# Mitochondrial import inner membrane translocase subunit (PF3D7_0502900), Plasmodium falciparum [Q8I472]

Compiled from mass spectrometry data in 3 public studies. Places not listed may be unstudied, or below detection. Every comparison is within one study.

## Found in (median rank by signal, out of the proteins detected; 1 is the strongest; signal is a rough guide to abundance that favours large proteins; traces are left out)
- asexual blood stage (Plasmodium falciparum with Homo sapiens); rank 2000 of 5900 (1 study)
- gametocytes; rank 2000 of 4300 (1 study)
- cultured cells; rank 2000 of 3500 (1 study)

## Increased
- GD1 knockout vs wild type, day 3, in Plasmodium falciparum gametocytes in cultured human red blood cells: 1.5× (n=5)